## spoIVA (Stage IV sporulation protein A), Clostridioides difficile

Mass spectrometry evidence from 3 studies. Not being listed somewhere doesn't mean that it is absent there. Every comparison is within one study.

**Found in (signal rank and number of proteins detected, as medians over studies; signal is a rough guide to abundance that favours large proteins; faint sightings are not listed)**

  spores; #27 of 1100 (1 study)
  cultured cells; #640 of 1900 (1 study)

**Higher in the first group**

  spores vs vegetative cells [spores of Clostridioides difficile 630 vs vegetative cells of Clostridioides difficile 630 grown in culture]: 220-fold (n=3)